**Protein abundance in human U2OS T-REx cells carrying uninduced FLAG-HA-FAM134C (1 to 467 of 4677)**

Whole-cell proteome of human U2OS osteosarcoma cells that stably carry a doxycycline-inducible FLAG-HA-tagged FAM134C (RETREG3) transgene, sampled without doxycycline. FAM134C is an ER membrane protein of the FAM134 family that binds LC3/GABARAP proteins and can mediate selective autophagy of the ER.

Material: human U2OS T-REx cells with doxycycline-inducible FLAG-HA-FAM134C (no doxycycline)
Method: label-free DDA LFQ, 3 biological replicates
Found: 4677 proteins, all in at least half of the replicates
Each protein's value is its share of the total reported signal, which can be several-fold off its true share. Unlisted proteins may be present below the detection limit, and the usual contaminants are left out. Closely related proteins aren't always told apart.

symbol	description	abundance (%)
ACTG1	Actin, cytoplasmic 2	2.6
GAPDH	Glyceraldehyde-3-phosphate dehydrogenase	1.9
HSP90AB1	Heat shock protein HSP 90-beta	1.7
ANXA2/ANXA2P2	Annexin A2	1.3
TUBA1C	Tubulin alpha-1C chain	1.3
TUBB4B	Tubulin beta-4B chain	1.3
PKM	Pyruvate kinase PKM	1.3
EEF2	Elongation factor 2	1.3
ENO1	Alpha-enolase	1.2
HSPA8	Heat shock cognate 71 kDa protein	1.2
FLNA	Filamin-A	1.2
MYH9	Myosin-9	1.2
EEF1A1/EEF1A1P5	Elongation factor 1-alpha 1	1.2
AHNAK	Neuroblast differentiation-associated protein AHNAK	1.1
LDHA	L-lactate dehydrogenase A chain	0.9
FASN	Fatty acid synthase	0.78
HSP90AA1	Heat shock protein HSP 90-alpha	0.77
LDHB	L-lactate dehydrogenase B chain	0.77
PPIA	Peptidyl-prolyl cis-trans isomerase A	0.68
HSPD1	60 kDa heat shock protein, mitochondrial	0.68
PRDX1	Peroxiredoxin-1	0.63
TPI1	Triosephosphate isomerase	0.62
CFL1	Cofilin-1	0.61
YWHAZ	14-3-3 protein zeta/delta	0.58
NME2	Nucleoside diphosphate kinase B	0.54
PLEC	Plectin	0.53
EZR	Ezrin	0.51
TAGLN2	Transgelin-2	0.47
STIP1	Stress-induced-phosphoprotein 1	0.45
ALDOA	Fructose-bisphosphate aldolase A	0.44
CCT8	T-complex protein 1 subunit theta	0.44
PGK1	Phosphoglycerate kinase 1	0.44
HSPB1	Heat shock protein beta-1	0.43
RAN	GTP-binding nuclear protein Ran	0.39
EEF1G	Elongation factor 1-gamma	0.39
SFN	14-3-3 protein sigma	0.38
CCT5	T-complex protein 1 subunit epsilon	0.36
VCP	Transitional endoplasmic reticulum ATPase	0.35
HSPA4	Heat shock 70 kDa protein 4	0.35
ANXA1	Annexin A1	0.34
ATP5F1B	ATP synthase F(1) complex subunit beta, mitochondrial	0.34
ANXA5	Annexin A5	0.33
TLN1	Talin-1	0.32
CCT2	T-complex protein 1 subunit beta	0.32
EIF4A1	Eukaryotic initiation factor 4A-I	0.32
PFN1	Profilin-1	0.32
MTHFD1	C-1-tetrahydrofolate synthase, cytoplasmic	0.32
PGAM1	Phosphoglycerate mutase 1	0.31
CLTC	Clathrin heavy chain 1	0.3
CCT3	T-complex protein 1 subunit gamma	0.3
HSPA9	Stress-70 protein, mitochondrial	0.29
FKBP4	Peptidyl-prolyl cis-trans isomerase FKBP4	0.29
UBA1	Ubiquitin-like modifier-activating enzyme 1	0.29
PDIA3	Protein disulfide-isomerase A3	0.29
PAICS	Bifunctional phosphoribosylaminoimidazole carboxylase/phosphoribosylaminoimidazole succinocarboxamide synthetase	0.28
IMPDH2	Inosine-5'-monophosphate dehydrogenase 2	0.28
TPM3	Tropomyosin alpha-3 chain	0.28
ACTC1/ACTA1/ACTG2/…	Actin, alpha cardiac muscle 1	0.27
CCT7	T-complex protein 1 subunit eta	0.27
HSP90B1	Endoplasmin	0.27
P4HB	Protein disulfide-isomerase	0.27
KRT8	Keratin, type II cytoskeletal 8	0.27
TCP1	T-complex protein 1 subunit alpha	0.27
ATP5F1A	ATP synthase F(1) complex subunit alpha, mitochondrial	0.27
ACTN1	Alpha-actinin-1	0.27
CCT4	T-complex protein 1 subunit delta	0.26
LGALS1	Galectin-1	0.25
CCT6A	T-complex protein 1 subunit zeta	0.25
MSN	Moesin	0.25
KPNB1	Importin subunit beta-1	0.25
GDI2	Rab GDP dissociation inhibitor beta	0.25
TKT	Transketolase	0.24
HSPA5	Endoplasmic reticulum chaperone BiP	0.24
HSPA1B/HSPA1A	Heat shock 70 kDa protein 1B	0.24
YWHAE	14-3-3 protein epsilon	0.24
HSPE1	10 kDa heat shock protein, mitochondrial	0.23
CAP1	Adenylyl cyclase-associated protein 1	0.23
EEF1D	Elongation factor 1-delta	0.22
DYNC1H1	Cytoplasmic dynein 1 heavy chain 1	0.22
MDH2	Malate dehydrogenase, mitochondrial	0.21
TUBB6	Tubulin beta-6 chain	0.21
CLIC1	Chloride intracellular channel protein 1	0.21
RPS27A	Ubiquitin-ribosomal protein eS31 fusion protein	0.21
AHCY	Adenosylhomocysteinase	0.21
FLNB	Filamin-B	0.2
TUBB	Tubulin beta chain	0.2
HSPH1	Heat shock protein 105 kDa	0.2
PRKDC	DNA-dependent protein kinase catalytic subunit	0.2
MAGEA4	Melanoma-associated antigen 4	0.19
KRT18	Keratin, type I cytoskeletal 18	0.19
YWHAQ	14-3-3 protein theta	0.19
YWHAB	14-3-3 protein beta/alpha	0.18
VCL	Vinculin	0.18
FSCN1	Fascin	0.18
NAP1L1	Nucleosome assembly protein 1-like 1	0.18
XRCC5	X-ray repair cross-complementing protein 5	0.18
LRPPRC	Leucine-rich PPR motif-containing protein, mitochondrial	0.18
TARS1	Threonine--tRNA ligase 1, cytoplasmic	0.16
PCBP1	Poly(rC)-binding protein 1	0.16
GANAB	Neutral alpha-glucosidase AB	0.16
PSMD2	26S proteasome non-ATPase regulatory subunit 2	0.16
G6PD	Glucose-6-phosphate 1-dehydrogenase	0.16
HMGB1/HMGB1P1	High mobility group protein B1	0.16
CALR	Calreticulin	0.16
SLC25A5	ADP/ATP translocase 2	0.15
CSE1L	Exportin-2	0.15
EPRS1	Bifunctional glutamate/proline--tRNA ligase	0.15
SET	Protein SET	0.15
XRCC6	X-ray repair cross-complementing protein 6	0.15
GSTP1	Glutathione S-transferase P	0.15
TUBA1B	Tubulin alpha-1B chain	0.14
PGD	6-phosphogluconate dehydrogenase, decarboxylating	0.14
GPI	Glucose-6-phosphate isomerase	0.14
ACLY	ATP-citrate synthase	0.14
EIF5A/EIF5AL1/EIF5A2	Eukaryotic translation initiation factor 5A-1	0.14
PDIA6	Protein disulfide-isomerase A6	0.14
HNRNPK	Heterogeneous nuclear ribonucleoprotein K	0.14
CAD	Multifunctional protein CAD	0.14
EEF1A2	Elongation factor 1-alpha 2	0.14
PHB2	Prohibitin-2	0.14
ANXA6	Annexin A6	0.14
DHRS2	Dehydrogenase/reductase SDR family member 2, mitochondrial	0.14
TRIM28	Transcription intermediary factor 1-beta	0.13
GART	Trifunctional purine biosynthetic protein adenosine-3	0.13
NASP	Nuclear autoantigenic sperm protein	0.13
SOD1	Superoxide dismutase [Cu-Zn]	0.13
HMGCS1	Hydroxymethylglutaryl-CoA synthase, cytoplasmic	0.13
GARS1	Glycine--tRNA ligase	0.13
KPNA2	Importin subunit alpha-1	0.13
PRDX6	Peroxiredoxin-6	0.13
TYMS	Thymidylate synthase	0.13
IQGAP1	Ras GTPase-activating-like protein IQGAP1	0.13
RPS4X	Small ribosomal subunit protein eS4, X isoform	0.12
NCL	Nucleolin	0.12
USP5	Ubiquitin carboxyl-terminal hydrolase 5	0.12
PPP2R1A	Serine/threonine-protein phosphatase 2A 65 kDa regulatory subunit A alpha isoform	0.12
EIF2S1	Eukaryotic translation initiation factor 2 subunit 1	0.12
MYL6	Myosin light polypeptide 6	0.12
ARHGDIA	Rho GDP-dissociation inhibitor 1	0.12
PABPC1/PABPC3	Polyadenylate-binding protein 1	0.12
EIF3A	Eukaryotic translation initiation factor 3 subunit A	0.12
CNDP2	Cytosolic non-specific dipeptidase	0.12
HNRNPM	Heterogeneous nuclear ribonucleoprotein M	0.11
GOT2	Aspartate aminotransferase, mitochondrial	0.11
FABP5	Fatty acid-binding protein 5	0.11
PPIB	Peptidyl-prolyl cis-trans isomerase B	0.11
TPT1	Translationally-controlled tumor protein	0.11
RPS3	Small ribosomal subunit protein uS3	0.11
STMN1	Stathmin	0.11
MDH1	Malate dehydrogenase, cytoplasmic	0.11
SHMT2	Serine hydroxymethyltransferase, mitochondrial	0.11
HADHA	Trifunctional enzyme subunit alpha, mitochondrial	0.11
LASP1	LIM and SH3 domain protein 1	0.11
PHB1	Prohibitin 1	0.11
CS	Citrate synthase, mitochondrial	0.11
TUFM	Elongation factor Tu, mitochondrial	0.11
HNRNPU	Heterogeneous nuclear ribonucleoprotein U	0.11
PPA1	Inorganic pyrophosphatase	0.11
CLIC4	Chloride intracellular channel protein 4	0.11
KARS1	Lysine--tRNA ligase	0.11
GCN1	Stalled ribosome sensor GCN1	0.11
NPM1	Nucleophosmin	0.11
MAP4	Microtubule-associated protein 4	0.11
ATIC	Bifunctional purine biosynthesis protein ATIC	0.11
TPM1	Tropomyosin alpha-1 chain	0.11
EIF3B	Eukaryotic translation initiation factor 3 subunit B	0.1
YWHAG	14-3-3 protein gamma	0.1
MT2A	Metallothionein-2	0.1
DDB1	DNA damage-binding protein 1	0.1
TFRC	Transferrin receptor protein 1	0.1
EEF1B2	Elongation factor 1-beta	0.1
TUBB2B	Tubulin beta-2B chain	0.1
IPO5	Importin-5	0.1
DARS1	Aspartate--tRNA ligase, cytoplasmic	0.1
PSME2	Proteasome activator complex subunit 2	0.1
PA2G4	Proliferation-associated protein 2G4	0.099
AARS1	Alanine--tRNA ligase, cytoplasmic	0.099
CACYBP	Calcyclin-binding protein	0.098
CTPS1	CTP synthase 1	0.098
RANGAP1	Ran GTPase-activating protein 1	0.098
DNM1L	Dynamin-1-like protein	0.098
QARS1	Glutamine--tRNA ligase	0.097
RPL10	Large ribosomal subunit protein uL16	0.097
RPS3A	Small ribosomal subunit protein eS1	0.096
RPL4	Large ribosomal subunit protein uL4	0.096
S100A10	Protein S100-A10	0.095
FUBP1	Far upstream element-binding protein 1	0.094
PARK7	Parkinson disease protein 7	0.094
PCNA	Proliferating cell nuclear antigen	0.094
PHGDH	D-3-phosphoglycerate dehydrogenase	0.094
RPL5	Large ribosomal subunit protein uL18	0.093
YARS1	Tyrosine--tRNA ligase, cytoplasmic	0.092
RPL3	Large ribosomal subunit protein uL3	0.091
TGM2	Protein-glutamine gamma-glutamyltransferase 2	0.091
COPA	Coatomer subunit alpha	0.09
NUDC	Nuclear migration protein nudC	0.089
RPS2	Small ribosomal subunit protein uS5	0.088
MIF	Macrophage migration inhibitory factor	0.088
PSMC3	26S proteasome regulatory subunit 6A	0.088
CHORDC1	Cysteine and histidine-rich domain-containing protein 1	0.087
RPSA	Small ribosomal subunit protein uS2	0.087
RPS8	Small ribosomal subunit protein eS8	0.087
PSMA1	Proteasome subunit alpha type-1	0.087
RECQL	ATP-dependent DNA helicase Q1	0.086
RHOC	Rho-related GTP-binding protein RhoC	0.086
S100A11	Protein S100-A11	0.086
PRDX5	Peroxiredoxin-5, mitochondrial	0.086
HADHB	Trifunctional enzyme subunit beta, mitochondrial	0.085
PDCD6IP	Programmed cell death 6-interacting protein	0.085
TMSB10	Thymosin beta-10	0.084
FH	Fumarate hydratase, mitochondrial	0.084
RAB1A	Ras-related protein Rab-1A	0.083
DPYSL2	Dihydropyrimidinase-related protein 2	0.083
ATP1A1	Sodium/potassium-transporting ATPase subunit alpha-1	0.083
GOT1	Aspartate aminotransferase, cytoplasmic	0.083
RPS9	Small ribosomal subunit protein uS4	0.083
CNN3	Calponin-3	0.083
ANP32A	Acidic leucine-rich nuclear phosphoprotein 32 family member A	0.081
IARS1	Isoleucine--tRNA ligase, cytoplasmic	0.079
PSMA7	Proteasome subunit alpha type-7	0.079
PTGES3	Prostaglandin E synthase 3	0.078
TXNRD1	Thioredoxin reductase 1, cytoplasmic	0.078
PSMC6	26S proteasome regulatory subunit 10B	0.078
RARS1	Arginine--tRNA ligase, cytoplasmic	0.077
RACK1	Small ribosomal subunit protein RACK1	0.077
IL18	Interleukin-18	0.077
SLC3A2	Amino acid transporter heavy chain SLC3A2	0.077
PSMC4	26S proteasome regulatory subunit 6B	0.077
NPEPPS	Puromycin-sensitive aminopeptidase	0.077
VARS1	Valine--tRNA ligase	0.076
STRAP	Serine-threonine kinase receptor-associated protein	0.076
RPL7	Large ribosomal subunit protein uL30	0.076
PEBP1	Phosphatidylethanolamine-binding protein 1	0.075
RPS18	Small ribosomal subunit protein uS13	0.075
SERPINH1	Serpin H1	0.075
ST13	Hsc70-interacting protein	0.074
PSMD11	26S proteasome non-ATPase regulatory subunit 11	0.074
WDR1	WD repeat-containing protein 1	0.074
PSMD1	26S proteasome non-ATPase regulatory subunit 1	0.073
DDX39B	Spliceosome RNA helicase DDX39B	0.073
RPL6	Large ribosomal subunit protein eL6	0.073
RPS7	Small ribosomal subunit protein eS7	0.073
RPL8	Large ribosomal subunit protein uL2	0.073
RANBP1	Ran-specific GTPase-activating protein	0.073
ITGB1	Integrin beta-1	0.072
SUB1	Activated RNA polymerase II transcriptional coactivator p15	0.072
RPN1	Dolichyl-diphosphooligosaccharide--protein glycosyltransferase subunit 1	0.071
PDXK	Pyridoxal kinase	0.071
PSMC2	26S proteasome regulatory subunit 7	0.071
PTBP1	Polypyrimidine tract-binding protein 1	0.07
PLIN3	Perilipin-3	0.07
SEPTIN9	Septin-9	0.07
IPO7	Importin-7	0.069
RPS12	Small ribosomal subunit protein eS12	0.069
PFAS	Phosphoribosylformylglycinamidine synthase	0.069
EIF4G1	Eukaryotic translation initiation factor 4 gamma 1	0.069
RPS11	Small ribosomal subunit protein uS17	0.069
DNAJA1	DnaJ homolog subfamily A member 1	0.069
VIM	Vimentin	0.069
CANX	Calnexin	0.068
TUBB8	Tubulin beta-8 chain	0.068
PRDX2	Peroxiredoxin-2	0.068
RPLP0	Large ribosomal subunit protein uL10	0.068
PEA15	Astrocytic phosphoprotein PEA-15	0.067
RPS5	Small ribosomal subunit protein uS7	0.067
RPL7A	Large ribosomal subunit protein eL8	0.067
CALM2	Calmodulin	0.067
ACTR1A	Alpha-centractin	0.066
UBE2V1	Ubiquitin-conjugating enzyme E2 variant 1	0.066
AHSA1	Activator of 90 kDa heat shock protein ATPase homolog 1	0.065
SPTBN1	Spectrin beta chain, non-erythrocytic 1	0.065
NONO	Non-POU domain-containing octamer-binding protein	0.065
PRKCSH	Glucosidase 2 subunit beta	0.065
GSTO1	Glutathione S-transferase omega-1	0.064
GMPS	GMP synthase [glutamine-hydrolyzing]	0.064
RPL10A	Large ribosomal subunit protein uL1	0.064
TXN	Thioredoxin	0.063
PSME1	Proteasome activator complex subunit 1	0.063
RPL18	Large ribosomal subunit protein eL18	0.063
RBBP4	Histone-binding protein RBBP4	0.063
RPS6	Small ribosomal subunit protein eS6	0.063
BZW1	eIF5-mimic protein 2	0.063
SMC4	Structural maintenance of chromosomes protein 4	0.063
MCM4	DNA replication licensing factor MCM4	0.062
DDX1	ATP-dependent RNA helicase DDX1	0.062
RPL11	Large ribosomal subunit protein uL5	0.062
PSMA5	Proteasome subunit alpha type-5	0.062
PSMC5	26S proteasome regulatory subunit 8	0.061
PCBP2	Poly(rC)-binding protein 2	0.061
PSMC1	26S proteasome regulatory subunit 4	0.061
XPO1	Exportin-1	0.061
SSB	Lupus La protein	0.061
TNPO1	Transportin-1	0.06
CTNNA1	Catenin alpha-1	0.06
FDXR	NADPH:adrenodoxin oxidoreductase, mitochondrial	0.06
APEX1	DNA repair nuclease/redox regulator APEX1	0.059
RPS16	Small ribosomal subunit protein uS9	0.059
KIF5B	Kinesin-1 heavy chain	0.059
NCAPD2	Condensin complex subunit 1	0.059
HNRNPD	Heterogeneous nuclear ribonucleoprotein D0	0.059
HNRNPF	Heterogeneous nuclear ribonucleoprotein F	0.059
PSMD3	26S proteasome non-ATPase regulatory subunit 3	0.059
GLS	Glutaminase kidney isoform, mitochondrial	0.059
CAPNS1	Calpain small subunit 1	0.059
RPS14	Small ribosomal subunit protein uS11	0.058
OLA1	Obg-like ATPase 1	0.058
MAPRE1	Microtubule-associated protein RP/EB family member 1	0.058
SEPTIN7	Septin-7	0.058
MCM7	DNA replication licensing factor MCM7	0.058
GFPT1	Glutamine--fructose-6-phosphate aminotransferase [isomerizing] 1	0.058
LARS1	Leucine--tRNA ligase, cytoplasmic	0.058
ERP29	Endoplasmic reticulum resident protein 29	0.058
TUBB3	Tubulin beta-3 chain	0.058
PSMD13	26S proteasome non-ATPase regulatory subunit 13	0.058
RPL17	Large ribosomal subunit protein uL22	0.058
EIF3M	Eukaryotic translation initiation factor 3 subunit M	0.057
UAP1	UDP-N-acetylhexosamine pyrophosphorylase	0.057
LTA4H	Leukotriene A-4 hydrolase	0.057
PSMD12	26S proteasome non-ATPase regulatory subunit 12	0.057
RPS13	Small ribosomal subunit protein uS15	0.057
RAB11B	Ras-related protein Rab-11B	0.056
PSMA6	Proteasome subunit alpha type-6	0.056
RPL13A	Large ribosomal subunit protein uL13	0.056
HMGB2	High mobility group protein B2	0.056
HSPA6	Heat shock 70 kDa protein 6	0.056
PSMA4	Proteasome subunit alpha type-4	0.055
CAPZA1	F-actin-capping protein subunit alpha-1	0.055
YWHAH	14-3-3 protein eta	0.055
HUWE1	E3 ubiquitin-protein ligase HUWE1	0.055
ANP32B	Acidic leucine-rich nuclear phosphoprotein 32 family member B	0.055
COPG1	Coatomer subunit gamma-1	0.055
RRM1	Ribonucleoside-diphosphate reductase large subunit	0.055
DDX5	Probable ATP-dependent RNA helicase DDX5	0.054
CNN2	Calponin-2	0.054
UGP2	UTP--glucose-1-phosphate uridylyltransferase	0.054
PRDX3	Thioredoxin-dependent peroxide reductase, mitochondrial	0.054
TALDO1	Transaldolase	0.054
MCM3	DNA replication licensing factor MCM3	0.054
MCM6	DNA replication licensing factor MCM6	0.053
SFPQ	Splicing factor, proline- and glutamine-rich	0.053
LMNA	Prelamin-A/C	0.053
EIF4G2	Eukaryotic translation initiation factor 4 gamma 2	0.053
NARS1	Asparagine--tRNA ligase, cytoplasmic	0.053
PSMA2	Proteasome subunit alpha type-2	0.053
RPL19	Large ribosomal subunit protein eL19	0.053
PPP1CA	Serine/threonine-protein phosphatase PP1-alpha catalytic subunit	0.052
RPL15	Large ribosomal subunit protein eL15	0.052
RPL32	Large ribosomal subunit protein eL32	0.052
RNH1	Ribonuclease inhibitor	0.052
RPL18A	Large ribosomal subunit protein eL20	0.052
RTCB	RNA-splicing ligase RtcB homolog	0.052
MCM2	DNA replication licensing factor MCM2	0.052
PSMB1	Proteasome subunit beta type-1	0.052
DCTN1	Dynactin subunit 1	0.052
SMC2	Structural maintenance of chromosomes protein 2	0.052
KTN1	Kinectin	0.052
PSMB5	Proteasome subunit beta type-5	0.052
RPS19	Small ribosomal subunit protein eS19	0.051
PRMT1	Protein arginine N-methyltransferase 1	0.051
HINT1	Adenosine 5'-monophosphoramidase HINT1	0.051
FERMT2	Fermitin family homolog 2	0.051
CAPZB	F-actin-capping protein subunit beta	0.051
ALDH18A1	Delta-1-pyrroline-5-carboxylate synthase	0.05
FEN1	Flap endonuclease 1	0.05
ABCE1	ATP-binding cassette sub-family E member 1	0.05
RPS17	Small ribosomal subunit protein eS17	0.05
RPL13	Large ribosomal subunit protein eL13	0.05
ACO2	Aconitate hydratase, mitochondrial	0.05
CKAP5	Cytoskeleton-associated protein 5	0.05
ADSL	Adenylosuccinate lyase	0.05
ALDH7A1	Alpha-aminoadipic semialdehyde dehydrogenase	0.05
MSH6	DNA mismatch repair protein Msh6	0.05
EIF4H	Eukaryotic translation initiation factor 4H	0.05
RPS20	Small ribosomal subunit protein uS10	0.049
ESD	S-formylglutathione hydrolase	0.049
TPM2	Tropomyosin beta chain	0.049
SEPTIN2	Septin-2	0.049
CAND1	Cullin-associated NEDD8-dissociated protein 1	0.049
RUVBL2	RuvB-like 2	0.049
MARS1	Methionine--tRNA ligase, cytoplasmic	0.049
ANLN	Anillin	0.049
LRRC59	Leucine-rich repeat-containing protein 59	0.049
GSPT1	Eukaryotic peptide chain release factor GTP-binding subunit ERF3A	0.049
HYOU1	Hypoxia up-regulated protein 1	0.049
AKR1B1	Aldo-keto reductase family 1 member B1	0.049
BCAP31	B-cell receptor-associated protein 31	0.049
SLC25A3	Solute carrier family 25 member 3	0.048
EIF3F	Eukaryotic translation initiation factor 3 subunit F	0.048
COPB2	Coatomer subunit beta'	0.048
CSDE1	Cold shock domain-containing protein E1	0.048
MCM5	DNA replication licensing factor MCM5	0.048
PSMA3	Proteasome subunit alpha type-3	0.047
PITPNB	Phosphatidylinositol transfer protein beta isoform	0.047
SF3B1	Splicing factor 3B subunit 1	0.047
PBK	Lymphokine-activated killer T-cell-originated protein kinase	0.047
ATP5PO	ATP synthase peripheral stalk subunit OSCP, mitochondrial	0.047
UBA6	Ubiquitin-like modifier-activating enzyme 6	0.046
LAP3	Cytosol aminopeptidase	0.046
MYL12B	Myosin regulatory light chain 12B	0.046
COTL1	Coactosin-like protein	0.046
RPLP2	Large ribosomal subunit protein P2	0.045
HSD17B10	3-hydroxyacyl-CoA dehydrogenase type-2	0.045
CDK1	Cyclin-dependent kinase 1	0.045
PGRMC1	Membrane-associated progesterone receptor component 1	0.045
EIF3I	Eukaryotic translation initiation factor 3 subunit I	0.045
PARP1	Poly [ADP-ribose] polymerase 1	0.045
TRAP1	Heat shock protein 75 kDa, mitochondrial	0.045
CSRP1	Cysteine and glycine-rich protein 1	0.045
EIF3D	Eukaryotic translation initiation factor 3 subunit D	0.045
ACTN4	Alpha-actinin-4	0.045
CAPN2	Calpain-2 catalytic subunit	0.045
EIF3C/EIF3CL	Eukaryotic translation initiation factor 3 subunit C	0.044
EIF4A3	Eukaryotic initiation factor 4A-III	0.044
SF3B3	Splicing factor 3B subunit 3	0.044
RPL27A	Large ribosomal subunit protein uL15	0.044
RPL23A	Large ribosomal subunit protein uL23	0.044
DYNLL1	Dynein light chain 1, cytoplasmic	0.044
ESYT1	Extended synaptotagmin-1	0.044
RPL27	Large ribosomal subunit protein eL27	0.044
PSMD7	26S proteasome non-ATPase regulatory subunit 7	0.043
SEPTIN11	Septin-11	0.043
PPM1G	Protein phosphatase 1G	0.043
NSF	Vesicle-fusing ATPase	0.043
NUTF2	Nuclear transport factor 2	0.043
IPO4	Importin-4	0.043
NSFL1C	NSFL1 cofactor p47	0.043
USP14	Ubiquitin carboxyl-terminal hydrolase 14	0.043
SUMO2	Small ubiquitin-related modifier 2	0.043
SPTAN1	Spectrin alpha chain, non-erythrocytic 1	0.043
AK2	Adenylate kinase 2, mitochondrial	0.043
SF1	Splicing factor 1	0.043
EPB41L2	Band 4.1-like protein 2	0.043
RPL26	Large ribosomal subunit protein uL24	0.043
PUF60	Poly(U)-binding-splicing factor PUF60	0.042
PFKP	ATP-dependent 6-phosphofructokinase, platelet type	0.042
DCTN2	Dynactin subunit 2	0.042
STAT1	Signal transducer and activator of transcription 1-alpha/beta	0.042
DPYSL3	Dihydropyrimidinase-related protein 3	0.042
PALLD	Palladin	0.042
DLD	Dihydrolipoyl dehydrogenase, mitochondrial	0.042
EPB41L3	Band 4.1-like protein 3	0.041
KHSRP	Far upstream element-binding protein 2	0.041
CALD1	Caldesmon	0.041
SND1	Staphylococcal nuclease domain-containing protein 1	0.041
MAGED2	Melanoma-associated antigen D2	0.041
MAT2A	S-adenosylmethionine synthase isoform type-2	0.041
PSMB3	Proteasome subunit beta type-3	0.041
RPL35A	Large ribosomal subunit protein eL33	0.041
DBI	Acyl-CoA-binding protein	0.04
TAGLN	Transgelin	0.04
OAT	Ornithine aminotransferase, mitochondrial	0.04
RPL21	Large ribosomal subunit protein eL21	0.04
PSMB4	Proteasome subunit beta type-4	0.04
RPLP1	Large ribosomal subunit protein P1	0.04
BTF3	Transcription factor BTF3	0.04
EIF3L	Eukaryotic translation initiation factor 3 subunit L	0.04
TK1	Thymidine kinase, cytosolic	0.04
PNP	Purine nucleoside phosphorylase	0.04
PSMB2	Proteasome subunit beta type-2	0.04
PFDN2	Prefoldin subunit 2	0.039
CCAR2	Cell cycle and apoptosis regulator protein 2	0.039
ATP5PB	ATP synthase peripheral stalk subunit b, mitochondrial	0.039
UBE2N	Ubiquitin-conjugating enzyme E2 N	0.039
RAC1/RAC3	Ras-related C3 botulinum toxin substrate 1	0.039
ARCN1	Coatomer subunit delta	0.039
CLUH	Clustered mitochondria protein homolog	0.039
ACADVL	Very long-chain specific acyl-CoA dehydrogenase, mitochondrial	0.039

Actin, GAPDH, HSP90, tubulins and glycolytic enzymes are the most abundant proteins, typical of a whole-cell extract of an adherent line.